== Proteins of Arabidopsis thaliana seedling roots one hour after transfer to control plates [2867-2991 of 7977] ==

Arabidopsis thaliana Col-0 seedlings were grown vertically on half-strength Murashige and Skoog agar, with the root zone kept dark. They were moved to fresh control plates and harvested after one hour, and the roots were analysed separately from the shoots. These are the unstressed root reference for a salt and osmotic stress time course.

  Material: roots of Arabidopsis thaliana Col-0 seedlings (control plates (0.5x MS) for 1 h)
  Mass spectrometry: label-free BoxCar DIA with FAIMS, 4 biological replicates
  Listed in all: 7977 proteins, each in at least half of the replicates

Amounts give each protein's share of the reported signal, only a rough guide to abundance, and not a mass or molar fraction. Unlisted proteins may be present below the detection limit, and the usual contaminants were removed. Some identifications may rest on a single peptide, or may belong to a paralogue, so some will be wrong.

{"rank": 2867, "id": "At4g17280", "accession": "Q8VYH6", "name": "Cytochrome b561 and DOMON domain-containing protein At4g17280", "abundance (ppm)": 51, "found in": "4/4"}
{"rank": 2868, "id": "BAM2", "accession": "Q9M2Z1", "name": "Leucine-rich repeat receptor-like serine/threonine-protein kinase BAM2", "abundance (ppm)": 51, "found in": "4/4"}
{"rank": 2869, "id": "AAE13", "accession": "Q8H151", "name": "Malonate--CoA ligase", "abundance (ppm)": 51, "found in": "4/4"}
{"rank": 2870, "id": "At1g28680", "accession": "AT1G28680", "name": "HXXXD-type acyl-transferase family protein", "abundance (ppm)": 51, "found in": "4/4"}
{"rank": 2871, "id": "At4g10280", "accession": "AT4G10280", "name": "RmlC-like cupins superfamily protein", "abundance (ppm)": 51, "found in": "4/4"}
{"rank": 2872, "id": "At1g56140", "accession": "C0LGH3", "name": "Probable LRR receptor-like serine/threonine-protein kinase At1g56140", "abundance (ppm)": 51, "found in": "4/4"}
{"rank": 2873, "id": "AT3G12915.1", "accession": "AT3G12915.1", "name": "Ribosomal protein S5/Elongation factor G/III/V family protein", "abundance (ppm)": 50, "found in": "4/4"}
{"rank": 2874, "id": "FKBP15-1", "accession": "Q38935", "name": "Peptidyl-prolyl cis-trans isomerase FKBP15-1", "abundance (ppm)": 50, "found in": "4/4"}
{"rank": 2875, "id": "At1g08160", "accession": "Q8VZ13", "name": "Uncharacterized protein At1g08160", "abundance (ppm)": 50, "found in": "4/4"}
{"rank": 2876, "id": "AT1G48620.1", "accession": "AT1G48620.1", "name": "high mobility group A5", "abundance (ppm)": 50, "found in": "4/4"}
{"rank": 2877, "id": "ATG7", "accession": "Q94CD5", "name": "Ubiquitin-like modifier-activating enzyme atg7", "abundance (ppm)": 50, "found in": "4/4"}
{"rank": 2878, "id": "KCS2", "accession": "Q5XEP9", "name": "3-ketoacyl-CoA synthase 2", "abundance (ppm)": 50, "found in": "4/4"}
{"rank": 2879, "id": "MGL", "accession": "Q9SGU9", "name": "Methionine gamma-lyase", "abundance (ppm)": 50, "found in": "4/4"}
{"rank": 2880, "id": "TH2", "accession": "F4KFT7", "name": "Bifunctional TH2 protein, mitochondrial", "abundance (ppm)": 50, "found in": "4/4"}
{"rank": 2881, "id": "RPL31A", "accession": "Q9SLL7", "name": "Large ribosomal subunit protein eL31z", "abundance (ppm)": 50, "found in": "4/4"}
{"rank": 2882, "id": "AATP1", "accession": "Q39002", "name": "ADP,ATP carrier protein 1, chloroplastic", "abundance (ppm)": 50, "found in": "4/4"}
{"rank": 2883, "id": "SPPL3", "accession": "Q4V3B8", "name": "Signal peptide peptidase-like 3", "abundance (ppm)": 50, "found in": "4/4"}
{"rank": 2884, "id": "CLC2", "accession": "O04209", "name": "Clathrin light chain 2", "abundance (ppm)": 50, "found in": "4/4"}
{"rank": 2885, "id": "GRF9", "accession": "Q96299", "name": "14-3-3-like protein GF14 mu", "abundance (ppm)": 50, "found in": "4/4"}
{"rank": 2886, "id": "AT3G43540", "accession": "AT3G43540", "name": "initiation factor 4F subunit (DUF1350)", "abundance (ppm)": 50, "found in": "4/4"}
{"rank": 2887, "id": "BSL2", "accession": "Q9SJF0", "name": "Serine/threonine-protein phosphatase BSL2", "abundance (ppm)": 50, "found in": "4/4"}
{"rank": 2888, "id": "At3g07640", "accession": "AT3G07640", "name": "period circadian protein", "abundance (ppm)": 50, "found in": "4/4"}
{"rank": 2889, "id": "AT5G35180", "accession": "AT5G35180", "name": "ENHANCED DISEASE RESISTANCE protein (DUF1336)", "abundance (ppm)": 50, "found in": "4/4"}
{"rank": 2890, "id": "SYP122", "accession": "Q9SVC2", "name": "Syntaxin-122", "abundance (ppm)": 50, "found in": "4/4"}
{"rank": 2891, "id": "SPK1", "accession": "Q8SAB7", "name": "Guanine nucleotide exchange factor SPIKE 1", "abundance (ppm)": 50, "found in": "4/4"}
{"rank": 2892, "id": "ADK", "accession": "Q9ZUU1", "name": "Adenylate kinase 1, chloroplastic", "abundance (ppm)": 50, "found in": "4/4"}
{"rank": 2893, "id": "BGAL5", "accession": "Q9MAJ7", "name": "Beta-galactosidase 5", "abundance (ppm)": 50, "found in": "4/4"}
{"rank": 2894, "id": "AT1G56145", "accession": "AT1G56145", "name": "Leucine-rich repeat transmembrane protein kinase", "abundance (ppm)": 50, "found in": "4/4"}
{"rank": 2895, "id": "KEA1", "accession": "Q9ZTZ7", "name": "K(+) efflux antiporter 1, chloroplastic", "abundance (ppm)": 50, "found in": "4/4"}
{"rank": 2896, "id": "RBM25", "accession": "Q8VY15", "name": "RNA-binding motif protein 25", "abundance (ppm)": 50, "found in": "4/4"}
{"rank": 2897, "id": "AT5G20060", "accession": "AT5G20060", "name": "alpha/beta-Hydrolases superfamily protein", "abundance (ppm)": 50, "found in": "4/4"}
{"rank": 2898, "id": "MIK2", "accession": "Q8VZG8", "name": "MDIS1-interacting receptor like kinase 2", "abundance (ppm)": 50, "found in": "4/4"}
{"rank": 2899, "id": "CESA1", "accession": "O48946", "name": "Cellulose synthase A catalytic subunit 1 [UDP-forming]", "abundance (ppm)": 50, "found in": "4/4"}
{"rank": 2900, "id": "CYP19-4", "accession": "Q8LDP4", "name": "Peptidyl-prolyl cis-trans isomerase CYP19-4", "abundance (ppm)": 50, "found in": "4/4"}
{"rank": 2901, "id": "PP2A5", "accession": "O04951", "name": "Serine/threonine-protein phosphatase PP2A-5 catalytic subunit", "abundance (ppm)": 50, "found in": "4/4"}
{"rank": 2902, "id": "MNS1", "accession": "Q9C512", "name": "Mannosyl-oligosaccharide 1,2-alpha-mannosidase MNS1", "abundance (ppm)": 50, "found in": "4/4"}
{"rank": 2903, "id": "At5g18200", "accession": "Q9FK51", "name": "ADP-glucose phosphorylase", "abundance (ppm)": 50, "found in": "4/4"}
{"rank": 2904, "id": "CAMTA2", "accession": "Q6NPP4", "name": "Calmodulin-binding transcription activator 2", "abundance (ppm)": 50, "found in": "4/4"}
{"rank": 2905, "id": "PRXIID", "accession": "O22711", "name": "Peroxiredoxin-2D", "abundance (ppm)": 50, "found in": "4/4"}
{"rank": 2906, "id": "ECA3", "accession": "Q9SY55", "name": "Calcium-transporting ATPase 3, endoplasmic reticulum-type", "abundance (ppm)": 50, "found in": "4/4"}
{"rank": 2907, "id": "At1g30820", "accession": "AT1G30820", "name": "CTP synthase family protein", "abundance (ppm)": 50, "found in": "4/4"}
{"rank": 2908, "id": "At3g14090", "accession": "AT3G14090", "name": "exocyst subunit exo70 family protein D3", "abundance (ppm)": 50, "found in": "4/4"}
{"rank": 2909, "id": "At2g37230", "accession": "Q9ZUU3", "name": "Large ribosomal subunit protein mL102 (rPPR5)", "abundance (ppm)": 50, "found in": "4/4"}
{"rank": 2910, "id": "At4g13200", "accession": "Q8LDV3", "name": "Uncharacterized protein At4g13200, chloroplastic", "abundance (ppm)": 50, "found in": "4/4"}
{"rank": 2911, "id": "LCB2b", "accession": "Q9M304", "name": "Long chain base biosynthesis protein 2b", "abundance (ppm)": 50, "found in": "4/4"}
{"rank": 2912, "id": "DJ1E", "accession": "Q9ZV19", "name": "DJ-1 protein homolog E", "abundance (ppm)": 50, "found in": "4/4"}
{"rank": 2913, "id": "AT3G24160.1", "accession": "AT3G24160.1", "name": "putative type 1 membrane protein", "abundance (ppm)": 50, "found in": "4/4"}
{"rank": 2914, "id": "AVP1", "accession": "P31414", "name": "Pyrophosphate-energized vacuolar membrane proton pump 1", "abundance (ppm)": 50, "found in": "4/4"}
{"rank": 2915, "id": "At2g47970", "accession": "O82264", "name": "NPL4-like protein 2", "abundance (ppm)": 50, "found in": "4/4"}
{"rank": 2916, "id": "RICE2", "accession": "Q9FNG3", "name": "Protein RISC-INTERACTING CLEARING 3'-5' EXORIBONUCLEASE 2", "abundance (ppm)": 50, "found in": "4/4"}
{"rank": 2917, "id": "HEN2", "accession": "Q9ZVW2", "name": "DExH-box ATP-dependent RNA helicase DExH10", "abundance (ppm)": 49, "found in": "4/4"}
{"rank": 2918, "id": "At5g02130", "accession": "AT5G02130", "name": "Tetratricopeptide repeat (TPR)-like superfamily protein", "abundance (ppm)": 49, "found in": "4/4"}
{"rank": 2919, "id": "SCPL24", "accession": "Q9M099", "name": "Serine carboxypeptidase 24", "abundance (ppm)": 49, "found in": "4/4"}
{"rank": 2920, "id": "MYOB1", "accession": "F4HXQ7", "name": "Myosin-binding protein 1", "abundance (ppm)": 49, "found in": "4/4"}
{"rank": 2921, "id": "TIM14-1", "accession": "Q8RV04", "name": "Mitochondrial import inner membrane translocase subunit TIM14-1", "abundance (ppm)": 49, "found in": "4/4"}
{"rank": 2922, "id": "NIC1", "accession": "Q8S8F9", "name": "Nicotinamidase 1", "abundance (ppm)": 49, "found in": "4/4"}
{"rank": 2923, "id": "AT3G56990.1", "accession": "AT3G56990.1", "name": "embryo sac development arrest 7", "abundance (ppm)": 49, "found in": "4/4"}
{"rank": 2924, "id": "CALS3", "accession": "Q9LXT9", "name": "Callose synthase 3", "abundance (ppm)": 49, "found in": "4/4"}
{"rank": 2925, "id": "IPP1", "accession": "Q38929", "name": "Isopentenyl-diphosphate Delta-isomerase I, chloroplastic", "abundance (ppm)": 49, "found in": "4/4"}
{"rank": 2926, "id": "At3g12010", "accession": "AT3G12010", "name": "C18orf8", "abundance (ppm)": 49, "found in": "4/4"}
{"rank": 2927, "id": "AT4G35490.1", "accession": "AT4G35490.1", "name": "mitochondrial ribosomal protein L11", "abundance (ppm)": 49, "found in": "4/4"}
{"rank": 2928, "id": "At3g55020", "accession": "AT3G55020", "name": "Ypt/Rab-GAP domain of gyp1p superfamily protein", "abundance (ppm)": 49, "found in": "4/4"}
{"rank": 2929, "id": "FLA1", "accession": "Q9FM65", "name": "Fasciclin-like arabinogalactan protein 1", "abundance (ppm)": 49, "found in": "4/4"}
{"rank": 2930, "id": "NAP1", "accession": "Q5S2C4", "name": "Protein NAP1", "abundance (ppm)": 49, "found in": "4/4"}
{"rank": 2931, "id": "SDH2-2", "accession": "Q8LB02", "name": "Succinate dehydrogenase [ubiquinone] iron-sulfur subunit 2, mitochondrial", "abundance (ppm)": 49, "found in": "4/4"}
{"rank": 2932, "id": "CLPT2", "accession": "Q8GW78", "name": "ATP-dependent Clp protease ATP-binding subunit CLPT2, chloroplastic", "abundance (ppm)": 49, "found in": "4/4"}
{"rank": 2933, "id": "CHMP1B", "accession": "Q9SSM4", "name": "ESCRT-related protein CHMP1B", "abundance (ppm)": 49, "found in": "4/4"}
{"rank": 2934, "id": "AT2G19160", "accession": "AT2G19160", "name": "Core-2/I-branching beta-1%2C6-N-acetylglucosaminyltransferase family protein", "abundance (ppm)": 49, "found in": "4/4"}
{"rank": 2935, "id": "At1g73620", "accession": "AT1G73620", "name": "Pathogenesis-related thaumatin superfamily protein", "abundance (ppm)": 49, "found in": "4/4"}
{"rank": 2936, "id": "AKR4C10", "accession": "Q84TF0", "name": "Aldo-keto reductase family 4 member C10", "abundance (ppm)": 49, "found in": "4/4"}
{"rank": 2937, "id": "GSTU14", "accession": "Q9FUT1", "name": "Glutathione S-transferase U14", "abundance (ppm)": 49, "found in": "4/4"}
{"rank": 2938, "id": "CYSD2", "accession": "Q9SXS7", "name": "Bifunctional L-3-cyanoalanine synthase/cysteine synthase D2", "abundance (ppm)": 49, "found in": "4/4"}
{"rank": 2939, "id": "At4g08520", "accession": "Q8H1F4", "name": "Coatomer subunit zeta-3", "abundance (ppm)": 49, "found in": "4/4"}
{"rank": 2940, "id": "TAP46", "accession": "Q8LDQ4", "name": "PP2A regulatory subunit TAP46", "abundance (ppm)": 49, "found in": "4/4"}
{"rank": 2941, "id": "UKL3", "accession": "Q8VYB2", "name": "Uridine kinase-like protein 3", "abundance (ppm)": 49, "found in": "4/4"}
{"rank": 2942, "id": "RAN3", "accession": "Q8H156", "name": "GTP-binding nuclear protein Ran-3", "abundance (ppm)": 49, "found in": "4/4"}
{"rank": 2943, "id": "GRV2", "accession": "F4IVL6", "name": "DnaJ homolog subfamily C GRV2", "abundance (ppm)": 49, "found in": "4/4"}
{"rank": 2944, "id": "KAI2", "accession": "Q9SZU7", "name": "Probable esterase KAI2", "abundance (ppm)": 49, "found in": "4/4"}
{"rank": 2945, "id": "At1g66250", "accession": "Q9C7U5", "name": "Glucan endo-1,3-beta-glucosidase 2", "abundance (ppm)": 49, "found in": "4/4"}
{"rank": 2946, "id": "AT2G25950", "accession": "AT2G25950", "name": "PITH domain protein (DUF1000)", "abundance (ppm)": 49, "found in": "4/4"}
{"rank": 2947, "id": "JAR1", "accession": "Q9SKE2", "name": "Jasmonoyl--L-amino acid synthetase JAR1", "abundance (ppm)": 49, "found in": "4/4"}
{"rank": 2948, "id": "HSBP", "accession": "Q8GW48", "name": "Heat shock factor-binding protein", "abundance (ppm)": 49, "found in": "3/4"}
{"rank": 2949, "id": "UBQ12", "accession": "Q3E7K8", "name": "Polyubiquitin 12", "abundance (ppm)": 49, "found in": "4/4"}
{"rank": 2950, "id": "UBC7", "accession": "Q42540", "name": "Ubiquitin-conjugating enzyme E2 7", "abundance (ppm)": 49, "found in": "4/4"}
{"rank": 2951, "id": "AT3G60340", "accession": "AT3G60340", "name": "alpha/beta-Hydrolases superfamily protein", "abundance (ppm)": 49, "found in": "4/4"}
{"rank": 2952, "id": "HP30-2", "accession": "Q9FLT9", "name": "Chloroplastic import inner membrane translocase subunit HP30-2", "abundance (ppm)": 49, "found in": "4/4"}
{"rank": 2953, "id": "SEH1", "accession": "Q93VR9", "name": "Protein SEH1", "abundance (ppm)": 49, "found in": "4/4"}
{"rank": 2954, "id": "At3g01160", "accession": "AT3G01160", "name": "pre-rRNA-processing ESF1-like protein", "abundance (ppm)": 49, "found in": "4/4"}
{"rank": 2955, "id": "At4g15545", "accession": "Q93W28", "name": "Uncharacterized protein At4g15545", "abundance (ppm)": 49, "found in": "4/4"}
{"rank": 2956, "id": "JAL10", "accession": "Q8GWI7", "name": "Jacalin-related lectin 10", "abundance (ppm)": 49, "found in": "4/4"}
{"rank": 2957, "id": "AARE", "accession": "Q84LM4", "name": "Acylamino-acid-releasing enzyme", "abundance (ppm)": 49, "found in": "4/4"}
{"rank": 2958, "id": "NAGK", "accession": "Q9SCL7", "name": "Acetylglutamate kinase, chloroplastic", "abundance (ppm)": 49, "found in": "4/4"}
{"rank": 2959, "id": "OTU2", "accession": "Q9LPT6", "name": "OVARIAN TUMOR DOMAIN-containing deubiquitinating enzyme 2", "abundance (ppm)": 49, "found in": "4/4"}
{"rank": 2960, "id": "UGT80A2", "accession": "Q9M8Z7", "name": "Sterol 3-beta-glucosyltransferase UGT80A2", "abundance (ppm)": 49, "found in": "4/4"}
{"rank": 2961, "id": "PXN", "accession": "O04200", "name": "Peroxisomal nicotinamide adenine dinucleotide carrier", "abundance (ppm)": 49, "found in": "4/4"}
{"rank": 2962, "id": "RABG3F", "accession": "Q9LS94", "name": "Ras-related protein RABG3f", "abundance (ppm)": 49, "found in": "4/4"}
{"rank": 2963, "id": "clpP1", "accession": "P56772", "name": "Chloroplastic ATP-dependent Clp protease proteolytic subunit 1", "abundance (ppm)": 49, "found in": "4/4"}
{"rank": 2964, "id": "HSPRO2", "accession": "O04203", "name": "Nematode resistance protein-like HSPRO2", "abundance (ppm)": 48, "found in": "4/4"}
{"rank": 2965, "id": "ACL5", "accession": "Q9S7X6", "name": "Thermospermine synthase ACAULIS5", "abundance (ppm)": 48, "found in": "4/4"}
{"rank": 2966, "id": "AT4G35500", "accession": "AT4G35500", "name": "Protein kinase superfamily protein", "abundance (ppm)": 48, "found in": "4/4"}
{"rank": 2967, "id": "At3g52570", "accession": "AT3G52570", "name": "alpha/beta-Hydrolases superfamily protein", "abundance (ppm)": 48, "found in": "4/4"}
{"rank": 2968, "id": "UBA2A", "accession": "Q9LES2", "name": "UBP1-associated protein 2A", "abundance (ppm)": 48, "found in": "4/4"}
{"rank": 2969, "id": "FLK", "accession": "Q9SR13", "name": "Flowering locus K homology domain", "abundance (ppm)": 48, "found in": "4/4"}
{"rank": 2970, "id": "PCAP2", "accession": "Q9LU05", "name": "Plasma membrane-associated cation-binding protein 2", "abundance (ppm)": 48, "found in": "4/4"}
{"rank": 2971, "id": "RABF1", "accession": "Q9CB01", "name": "Ras-related protein RABF1", "abundance (ppm)": 48, "found in": "4/4"}
{"rank": 2972, "id": "LHCB4.2", "accession": "Q9XF88", "name": "Chlorophyll a-b binding protein CP29.2, chloroplastic", "abundance (ppm)": 48, "found in": "4/4"}
{"rank": 2973, "id": "AT1G52510", "accession": "AT1G52510", "name": "alpha/beta-Hydrolases superfamily protein", "abundance (ppm)": 48, "found in": "4/4"}
{"rank": 2974, "id": "CAC3", "accession": "Q9LD43", "name": "Acetyl-coenzyme A carboxylase carboxyl transferase subunit alpha, chloroplastic", "abundance (ppm)": 48, "found in": "4/4"}
{"rank": 2975, "id": "HSK", "accession": "Q8L7R2", "name": "Homoserine kinase", "abundance (ppm)": 48, "found in": "4/4"}
{"rank": 2976, "id": "CSN6A", "accession": "Q8W206", "name": "COP9 signalosome complex subunit 6a", "abundance (ppm)": 48, "found in": "4/4"}
{"rank": 2977, "id": "PANK2", "accession": "Q8L5Y9", "name": "Pantothenate kinase 2", "abundance (ppm)": 48, "found in": "4/4"}
{"rank": 2978, "id": "PPA4", "accession": "Q9LFF9", "name": "Soluble inorganic pyrophosphatase 4", "abundance (ppm)": 48, "found in": "4/4"}
{"rank": 2979, "id": "PSBP1", "accession": "Q42029", "name": "Oxygen-evolving enhancer protein 2-1, chloroplastic", "abundance (ppm)": 48, "found in": "4/4"}
{"rank": 2980, "id": "TDX", "accession": "Q8VWG7", "name": "TPR repeat-containing thioredoxin TDX", "abundance (ppm)": 48, "found in": "4/4"}
{"rank": 2981, "id": "DAPB2", "accession": "Q8LB01", "name": "4-hydroxy-tetrahydrodipicolinate reductase 2, chloroplastic", "abundance (ppm)": 48, "found in": "4/4"}
{"rank": 2982, "id": "AT3G03270", "accession": "AT3G03270", "name": "Adenine nucleotide alpha hydrolases-like superfamily protein", "abundance (ppm)": 48, "found in": "4/4"}
{"rank": 2983, "id": "RPS19", "accession": "P39697", "name": "Small ribosomal subunit protein uS19m", "abundance (ppm)": 48, "found in": "4/4"}
{"rank": 2984, "id": "At5g10810", "accession": "Q96319", "name": "Enhancer of rudimentary homolog", "abundance (ppm)": 48, "found in": "4/4"}
{"rank": 2985, "id": "KO", "accession": "Q93ZB2", "name": "Ent-kaurene oxidase, chloroplastic", "abundance (ppm)": 48, "found in": "4/4"}
{"rank": 2986, "id": "At5g10460", "accession": "AT5G10460", "name": "Haloacid dehalogenase-like hydrolase (HAD) superfamily protein", "abundance (ppm)": 48, "found in": "4/4"}
{"rank": 2987, "id": "COG8", "accession": "Q84K25", "name": "Conserved oligomeric Golgi complex subunit 8", "abundance (ppm)": 48, "found in": "4/4"}
{"rank": 2988, "id": "CSP1", "accession": "O65639", "name": "Cold shock protein 1", "abundance (ppm)": 48, "found in": "4/4"}
{"rank": 2989, "id": "At1g28580", "accession": "Q9FXJ2", "name": "GDSL esterase/lipase At1g28580", "abundance (ppm)": 48, "found in": "4/4"}
{"rank": 2990, "id": "At3g60440", "accession": "AT3G60440", "name": "Phosphoglycerate mutase family protein", "abundance (ppm)": 48, "found in": "4/4"}
{"rank": 2991, "id": "ADF2", "accession": "Q39251", "name": "Actin-depolymerizing factor 2", "abundance (ppm)": 48, "found in": "4/4"}